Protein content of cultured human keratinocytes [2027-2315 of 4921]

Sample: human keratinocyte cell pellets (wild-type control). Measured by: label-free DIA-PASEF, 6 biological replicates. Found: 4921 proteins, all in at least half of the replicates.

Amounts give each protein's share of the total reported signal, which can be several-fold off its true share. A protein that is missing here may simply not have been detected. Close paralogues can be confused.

TIMM23 (Mitochondrial import inner membrane translocase subunit Tim23): 54 ppm; GNB2/GNB4 (Guanine nucleotide-binding protein G(I)/G(S)/G(T) subunit beta-2): 54 ppm; WDR26 (WD repeat-containing protein 26): 54 ppm, seen in 5 of 6; ADAM9 (Disintegrin and metalloproteinase domain-containing protein 9): 54 ppm; TMEM123 (Porimin): 54 ppm; ZNF207 (BUB3-interacting and GLEBS motif-containing protein ZNF207): 54 ppm; STARD10 (START domain-containing protein 10): 54 ppm; GIGYF2 (GRB10-interacting GYF protein 2): 54 ppm; MPI (Mannose-6-phosphate isomerase): 54 ppm; TMEM165 (Putative divalent cation/proton antiporter TMEM165): 54 ppm; LRRC40 (Leucine-rich repeat-containing protein 40): 54 ppm; CCDC90B (Coiled-coil domain-containing protein 90B, mitochondrial): 54 ppm; RBM28 (RNA-binding protein 28): 53 ppm; CMAS (N-acylneuraminate cytidylyltransferase): 53 ppm; TRIP6 (Thyroid receptor-interacting protein 6): 53 ppm; ENY2 (Transcription and mRNA export factor ENY2): 53 ppm, seen in 5 of 6; ACSL1 (Long-chain-fatty-acid--CoA ligase 1): 53 ppm; EPS15 (Epidermal growth factor receptor substrate 15): 53 ppm; C11orf68 (UPF0696 protein C11orf68): 53 ppm; PSMG1 (Proteasome assembly chaperone 1): 53 ppm; RIT1 (GTP-binding protein Rit1): 53 ppm, seen in 5 of 6; MCM6 (DNA replication licensing factor MCM6): 53 ppm; AFDN (Afadin): 53 ppm; PUDP (Pseudouridine-5'-phosphatase): 53 ppm; ITM2B (Integral membrane protein 2B): 53 ppm.
POLR2E (DNA-directed RNA polymerases I, II, and III subunit RPABC1): 53 ppm; RBMS2 (RNA-binding motif, single-stranded-interacting protein 2): 53 ppm; PSMD9 (26S proteasome non-ATPase regulatory subunit 9): 53 ppm; USP15 (Ubiquitin carboxyl-terminal hydrolase 15): 53 ppm; SMARCC1 (SWI/SNF complex subunit SMARCC1): 53 ppm; CRYBG2 (Beta/gamma crystallin domain-containing protein 2): 53 ppm; PPT1 (Palmitoyl-protein thioesterase 1): 53 ppm, seen in 5 of 6; NT5DC1 (5'-nucleotidase domain-containing protein 1): 53 ppm; DOCK5 (Dedicator of cytokinesis protein 5): 53 ppm; NDUFA7 (NADH dehydrogenase [ubiquinone] 1 alpha subcomplex subunit 7): 53 ppm; IMP3 (U3 small nucleolar ribonucleoprotein protein IMP3): 53 ppm; OSBPL3 (Oxysterol-binding protein-related protein 3): 53 ppm; GOLGA2 (Golgin subfamily A member 2): 53 ppm; NOTCH2 (Neurogenic locus notch homolog protein 2): 53 ppm; KANK1 (KN motif and ankyrin repeat domain-containing protein 1): 52 ppm; CASP4 (Caspase-4): 52 ppm; PTK2 (Focal adhesion kinase 1): 52 ppm; TBL3 (Transducin beta-like protein 3): 52 ppm; PPIL3 (Peptidyl-prolyl cis-trans isomerase-like 3): 52 ppm; CDK11B (Cyclin-dependent kinase 11B): 52 ppm; CTNNBL1 (Beta-catenin-like protein 1): 52 ppm; PRKAA1 (5'-AMP-activated protein kinase catalytic subunit alpha-1): 52 ppm; PRNP (Major prion protein): 52 ppm; PPAT (Amidophosphoribosyltransferase): 52 ppm; SMC1A (Structural maintenance of chromosomes protein 1A): 52 ppm.
POLR2B (DNA-directed RNA polymerase II subunit RPB2): 52 ppm; PIN1 (Peptidyl-prolyl cis-trans isomerase NIMA-interacting 1): 52 ppm; MAN2A1 (Alpha-mannosidase 2): 52 ppm; SF3B4 (Splicing factor 3B subunit 4): 52 ppm; ELOB (Elongin-B): 52 ppm; ABRAXAS2 (BRISC complex subunit Abraxas 2): 52 ppm; CAPZA2 (F-actin-capping protein subunit alpha-2): 52 ppm; SLC12A4 (Solute carrier family 12 member 4): 52 ppm; TPM2 (Tropomyosin beta chain): 52 ppm; COX20 (Cytochrome c oxidase assembly protein COX20, mitochondrial): 52 ppm; PDP1 ([Pyruvate dehydrogenase [acetyl-transferring]]-phosphatase 1, mitochondrial): 52 ppm; TFB2M (Dimethyladenosine transferase 2, mitochondrial): 52 ppm; GPX2 (Glutathione peroxidase 2): 52 ppm; AFAP1L2 (Actin filament-associated protein 1-like 2): 51 ppm; SH3PXD2B (SH3 and PX domain-containing protein 2B): 51 ppm; HGS (Hepatocyte growth factor-regulated tyrosine kinase substrate): 51 ppm; GNPNAT1 (Glucosamine 6-phosphate N-acetyltransferase): 51 ppm; RAB25 (Ras-related protein Rab-25): 51 ppm; ATXN10 (Ataxin-10): 51 ppm; GNAQ (Guanine nucleotide-binding protein G(q) subunit alpha): 51 ppm; CD151 (CD151 antigen): 51 ppm; GPHN (Gephyrin): 51 ppm; DBT (Lipoamide acyltransferase component of branched-chain alpha-keto acid dehydrogenase complex, mitochondrial): 51 ppm; WDR75 (WD repeat-containing protein 75): 51 ppm; SH3BP1 (SH3 domain-binding protein 1): 51 ppm.
CDK4 (Cyclin-dependent kinase 4): 51 ppm, seen in 5 of 6; TRA2A (Transformer-2 protein homolog alpha): 51 ppm; GBF1 (Golgi-specific brefeldin A-resistance guanine nucleotide exchange factor 1): 51 ppm; HGH1 (Protein HGH1 homolog): 51 ppm; LARS2 (Leucine--tRNA ligase, mitochondrial): 51 ppm; PRKAG1 (5'-AMP-activated protein kinase subunit gamma-1): 51 ppm; ALDH3A2 (Aldehyde dehydrogenase family 3 member A2): 51 ppm; POTEKP (Putative beta-actin-like protein 3): 51 ppm, seen in 5 of 6; MCM2 (DNA replication licensing factor MCM2): 51 ppm; AP1M1 (AP-1 complex subunit mu-1): 51 ppm; CUL1 (Cullin-1): 51 ppm; AIMP2 (Aminoacyl tRNA synthase complex-interacting multifunctional protein 2): 51 ppm; ICMT (Protein-S-isoprenylcysteine O-methyltransferase): 51 ppm; ASCC3 (Activating signal cointegrator 1 complex subunit 3): 51 ppm; NAA10 (N-alpha-acetyltransferase 10): 51 ppm; RRP15 (RRP15-like protein): 51 ppm; NUP88 (Nuclear pore complex protein Nup88): 51 ppm; ARHGAP5 (Rho GTPase-activating protein 5): 50 ppm, seen in 5 of 6; HAGH (Hydroxyacylglutathione hydrolase, mitochondrial): 50 ppm; OSBPL8 (Oxysterol-binding protein-related protein 8): 50 ppm; CIAO1 (Probable cytosolic iron-sulfur protein assembly protein CIAO1): 50 ppm; ZC3HAV1 (Zinc finger CCCH-type antiviral protein 1): 50 ppm; ERG28 (Ergosterol biosynthetic protein 28 homolog): 50 ppm; ATP2B1 (Plasma membrane calcium-transporting ATPase 1): 50 ppm; PAAF1 (Proteasomal ATPase-associated factor 1): 50 ppm.
NFS1 (Cysteine desulfurase): 50 ppm; CISD2 (CDGSH iron-sulfur domain-containing protein 2): 50 ppm; STAM2 (Signal transducing adapter molecule 2): 50 ppm; SRP9 (Signal recognition particle 9 kDa protein): 50 ppm; COX5B (Cytochrome c oxidase subunit 5B, mitochondrial): 50 ppm; SCFD1 (Sec1 family domain-containing protein 1): 50 ppm; SLC25A5 (ADP/ATP translocase 2): 50 ppm; GSK3B (Glycogen synthase kinase-3 beta): 50 ppm; ATL2 (Atlastin-2): 50 ppm; CAB39 (Calcium-binding protein 39): 50 ppm; EFL1 (Elongation factor-like GTPase 1): 50 ppm; RPA1 (Replication protein A 70 kDa DNA-binding subunit): 50 ppm; TGOLN2 (Trans-Golgi network integral membrane protein 2): 50 ppm; ERMP1 (Endoplasmic reticulum metallopeptidase 1): 50 ppm; THRAP3 (Thyroid hormone receptor-associated protein 3): 50 ppm; RDH13 (Retinol dehydrogenase 13): 50 ppm; TRIP10 (Cdc42-interacting protein 4): 50 ppm; PCBD1 (Pterin-4-alpha-carbinolamine dehydratase): 50 ppm; TM9SF4 (Transmembrane 9 superfamily member 4): 50 ppm; SH3GLB2 (Endophilin-B2): 50 ppm; HAX1 (HCLS1-associated protein X-1): 50 ppm, seen in 5 of 6; RETREG3 (Reticulophagy regulator 3): 50 ppm; RER1 (Protein RER1): 50 ppm; TSR1 (Pre-rRNA-processing protein TSR1 homolog): 50 ppm; GOLIM4 (Golgi integral membrane protein 4): 50 ppm.
SERPINE2 (Glia-derived nexin): 50 ppm; HMGA2 (High mobility group protein HMGI-C): 50 ppm; LAMB1 (Laminin subunit beta-1): 50 ppm; COPS6 (COP9 signalosome complex subunit 6): 50 ppm; TIPRL (TIP41-like protein): 50 ppm; PLAA (Phospholipase A-2-activating protein): 50 ppm; VBP1 (Prefoldin subunit 3): 50 ppm; HK2 (Hexokinase-2): 49 ppm; HOOK3 (Protein Hook homolog 3): 49 ppm; BCAM (Basal cell adhesion molecule): 49 ppm; GOLGA7 (Golgin subfamily A member 7): 49 ppm; RMDN3 (Regulator of microtubule dynamics protein 3): 49 ppm; TMEM106B (Transmembrane protein 106B): 49 ppm; ADISSP (Adipose-secreted signaling protein): 49 ppm; IPO9 (Importin-9): 49 ppm; IVD (Isovaleryl-CoA dehydrogenase, mitochondrial): 49 ppm; WASF2 (Actin-binding protein WASF2): 49 ppm; VAV2 (Guanine nucleotide exchange factor VAV2): 49 ppm; RFTN1 (Raftlin): 49 ppm; CDH3 (Cadherin-3): 49 ppm; NUDCD3 (NudC domain-containing protein 3): 49 ppm; MRPS35 (Small ribosomal subunit protein mS35): 49 ppm; ABHD14B (Putative protein-lysine deacylase ABHD14B): 49 ppm; TBC1D2 (TBC1 domain family member 2A): 49 ppm; M6PR (Cation-dependent mannose-6-phosphate receptor): 49 ppm.
TMEM205 (Transmembrane protein 205): 49 ppm; NUMA1 (Nuclear mitotic apparatus protein 1): 49 ppm; AK6 (Adenylate kinase isoenzyme 6): 49 ppm; CETN2 (Centrin-2): 49 ppm; PPIG (Peptidyl-prolyl cis-trans isomerase G): 49 ppm; NHLRC2 (NHL repeat-containing protein 2): 49 ppm; IDH2 (Isocitrate dehydrogenase [NADP], mitochondrial): 49 ppm; ATP5F1D (ATP synthase F(1) complex subunit delta, mitochondrial): 49 ppm; IL1A (Interleukin-1 alpha): 49 ppm; NAXE (NAD(P)H-hydrate epimerase): 49 ppm; APOOL (MICOS complex subunit MIC27): 49 ppm; CORO7 (Coronin-7): 48 ppm; CNOT1 (CCR4-NOT transcription complex subunit 1): 48 ppm; XRCC1 (DNA repair protein XRCC1): 48 ppm; STX8 (Syntaxin-8): 48 ppm; CTSL (Procathepsin L): 48 ppm; NIPSNAP2 (Protein NipSnap homolog 2): 48 ppm; MSH6 (DNA mismatch repair protein Msh6): 48 ppm; NUP155 (Nuclear pore complex protein Nup155): 48 ppm; GIT1 (ARF GTPase-activating protein GIT1): 48 ppm; SF3A2 (Splicing factor 3A subunit 2): 48 ppm; NSD3 (Histone-lysine N-methyltransferase NSD3): 48 ppm, seen in 5 of 6; MRPL27 (Large ribosomal subunit protein bL27m): 48 ppm; POP1 (Ribonucleases P/MRP protein subunit POP1): 48 ppm; RIN1 (Ras and Rab interactor 1): 48 ppm.
PICALM (Phosphatidylinositol-binding clathrin assembly protein): 48 ppm; MRPS34 (Small ribosomal subunit protein mS34): 48 ppm; CYGB (Cytoglobin): 48 ppm; NOC2L (Nucleolar complex protein 2 homolog): 48 ppm; SYAP1 (Synapse-associated protein 1): 48 ppm; UBE3C (Ubiquitin-protein ligase E3C): 48 ppm; PSPH (Phosphoserine phosphatase): 48 ppm; MBNL1 (Muscleblind-like protein 1): 48 ppm; ATP6V1D (V-type proton ATPase subunit D): 48 ppm; APLP2 (Amyloid beta precursor like protein 2): 48 ppm; KDSR (3-ketodihydrosphingosine reductase): 48 ppm; ARHGAP29 (Rho GTPase-activating protein 29): 48 ppm; IGSF3 (Immunoglobulin superfamily member 3): 48 ppm; MRPL18 (Large ribosomal subunit protein uL18m): 48 ppm; MRPS27 (Small ribosomal subunit protein mS27): 47 ppm; VPS45 (Vacuolar protein sorting-associated protein 45): 47 ppm; MGAT2 (Alpha-1,6-mannosyl-glycoprotein 2-beta-N-acetylglucosaminyltransferase): 47 ppm; KIAA2013 (Uncharacterized protein KIAA2013): 47 ppm, seen in 5 of 6; PSMG2 (Proteasome assembly chaperone 2): 47 ppm; LAMC1 (Laminin subunit gamma-1): 47 ppm; NUP54 (Nucleoporin p54): 47 ppm; DIP2B (Disco-interacting protein 2 homolog B): 47 ppm; NLRP2 (NACHT, LRR and PYD domains-containing protein 2): 47 ppm; BDH2 (Dehydrogenase/reductase SDR family member 6): 47 ppm; EHHADH (Peroxisomal bifunctional enzyme): 47 ppm.
SEPTIN8 (Septin-8): 47 ppm; LYRM7 (Complex III assembly factor LYRM7): 47 ppm; PVR (Poliovirus receptor): 47 ppm; DNPEP (Aspartyl aminopeptidase): 47 ppm; CUTA (Protein CutA): 47 ppm; KIF13A (Kinesin-like protein KIF13A): 47 ppm; PLSCR3 (Phospholipid scramblase 3): 47 ppm; SNX9 (Sorting nexin-9): 47 ppm; LPP (Lipoma-preferred partner): 47 ppm; ARMC10 (Armadillo repeat-containing protein 10): 47 ppm; DDX39A (ATP-dependent RNA helicase DDX39A): 47 ppm, seen in 5 of 6; SCCPDH (Saccharopine dehydrogenase-like oxidoreductase): 47 ppm; SDF2 (Stromal cell-derived factor 2): 47 ppm; P3H1 (Prolyl 3-hydroxylase 1): 47 ppm; CLPP (ATP-dependent Clp protease proteolytic subunit, mitochondrial): 47 ppm; NUP205 (Nuclear pore complex protein Nup205): 47 ppm; MMGT1 (ER membrane protein complex subunit 5): 47 ppm; TTC4 (Tetratricopeptide repeat protein 4): 47 ppm; UBE2B (Ubiquitin-conjugating enzyme E2 B): 47 ppm; KRT78 (Keratin, type II cytoskeletal 78): 47 ppm, seen in 5 of 6; LZTFL1 (Leucine zipper transcription factor-like protein 1): 46 ppm; SLC25A20 (Mitochondrial carnitine/acylcarnitine carrier protein): 46 ppm; EXOC7 (Exocyst complex component 7): 46 ppm; WDFY1 (WD repeat and FYVE domain-containing protein 1): 46 ppm; CHTOP (Chromatin target of PRMT1 protein): 46 ppm.
MPHOSPH10 (U3 small nucleolar ribonucleoprotein protein MPP10): 46 ppm; TMEM126A (Transmembrane protein 126A): 46 ppm; CTTNBP2NL (CTTNBP2 N-terminal-like protein): 46 ppm; RAB22A (Ras-related protein Rab-22A): 46 ppm; ITPRID2 (Protein ITPRID2): 46 ppm; PBK (Lymphokine-activated killer T-cell-originated protein kinase): 46 ppm, seen in 5 of 6; CASP8 (Caspase-8): 46 ppm; TRABD (TraB domain-containing protein): 46 ppm, seen in 5 of 6; KIF3B (Kinesin-like protein KIF3B): 46 ppm, seen in 5 of 6; PRKCD (Protein kinase C delta type): 46 ppm; GTF2I (General transcription factor II-I): 46 ppm; DDX50 (ATP-dependent RNA helicase DDX50): 46 ppm; SMARCA5 (SWI/SNF-related matrix-associated actin-dependent regulator of chromatin subfamily A member 5): 46 ppm; TYMS (Thymidylate synthase): 46 ppm, seen in 5 of 6; SLC44A1 (Choline transporter-like protein 1): 46 ppm, seen in 5 of 6; AP3M1 (AP-3 complex subunit mu-1): 46 ppm; THUMPD3 (tRNA (guanine(6)-N(2))-methyltransferase THUMP3): 46 ppm; EMC4 (ER membrane protein complex subunit 4): 46 ppm; NEDD4L (E3 ubiquitin-protein ligase NEDD4-like): 46 ppm; TNIP1 (TNFAIP3-interacting protein 1): 46 ppm; SKIC2 (Superkiller complex protein 2): 46 ppm; ADPRS (ADP-ribosylhydrolase ARH3): 46 ppm; ALOX15B (Polyunsaturated fatty acid lipoxygenase ALOX15B): 46 ppm; NT5DC3 (5'-nucleotidase domain-containing protein 3): 46 ppm; DCD (Dermcidin): 46 ppm.
PTGS2 (Prostaglandin G/H synthase 2): 46 ppm; SRSF11 (Serine/arginine-rich splicing factor 11): 46 ppm; IRF3 (Interferon regulatory factor 3): 46 ppm; PLXNA1 (Plexin-A1): 46 ppm; SEC11C (Signal peptidase complex catalytic subunit SEC11C): 45 ppm; LSG1 (Large subunit GTPase 1 homolog): 45 ppm; ERGIC3 (Endoplasmic reticulum-Golgi intermediate compartment protein 3): 45 ppm; NDUFA4 (Cytochrome c oxidase subunit NDUFA4): 45 ppm; ENDOG (Endonuclease G, mitochondrial): 45 ppm; MRPS30 (Large ribosomal subunit protein mL65): 45 ppm; RAB23 (Ras-related protein Rab-23): 45 ppm, seen in 5 of 6; TRIM22 (E3 ubiquitin-protein ligase TRIM22): 45 ppm; SPG21 (Maspardin): 45 ppm; VPS33A (Vacuolar protein sorting-associated protein 33A): 45 ppm; OAS3 (2'-5'-oligoadenylate synthase 3): 45 ppm; ERLIN1 (Erlin-1): 45 ppm; GOLPH3 (Golgi phosphoprotein 3): 45 ppm, seen in 5 of 6; PACSIN3 (Protein kinase C and casein kinase substrate in neurons protein 3): 45 ppm; IFT27 (Intraflagellar transport protein 27 homolog): 45 ppm; ADSL (Adenylosuccinate lyase): 45 ppm; PPP2R5D (Serine/threonine-protein phosphatase 2A 56 kDa regulatory subunit delta isoform): 45 ppm; AKT1 (RAC-alpha serine/threonine-protein kinase): 45 ppm, seen in 5 of 6; NUP50 (Nuclear pore complex protein Nup50): 45 ppm; DHRS4 (Dehydrogenase/reductase SDR family member 4): 45 ppm; ATXN2L (Ataxin-2-like protein): 45 ppm.
PALM2AKAP2 (PALM2-AKAP2 fusion protein): 45 ppm; RFC2 (Replication factor C subunit 2): 45 ppm; NOSIP (Nitric oxide synthase-interacting protein): 45 ppm; LAD1 (Ladinin-1): 45 ppm; CC2D1A (Coiled-coil and C2 domain-containing protein 1A): 45 ppm; DSG1 (Desmoglein-1): 45 ppm; RAD50 (DNA repair protein RAD50): 45 ppm; CPPED1 (Serine/threonine-protein phosphatase CPPED1): 45 ppm; TRMT1 (tRNA (guanine(26)-N(2))-dimethyltransferase): 45 ppm; NOL6 (Nucleolar protein 6): 45 ppm; UBE2O ((E3-independent) E2 ubiquitin-conjugating enzyme): 45 ppm; PNPLA6 (Patatin-like phospholipase domain-containing protein 6): 45 ppm; TMA7B/TMA7 (Translation machinery-associated protein 7B): 45 ppm; HOMER3 (Homer protein homolog 3): 45 ppm.